Hydroxytyrosol

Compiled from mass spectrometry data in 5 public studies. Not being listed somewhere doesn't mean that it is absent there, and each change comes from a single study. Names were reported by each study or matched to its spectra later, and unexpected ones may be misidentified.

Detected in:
• fruit (Eriobotrya japonica)	1 study
• plant extract (Euphorbiaceae)	1 study
• urine (Homo sapiens)	1 study
• esophagus (Homo sapiens)	1 study
• fruit (Prunus armeniaca)	1 study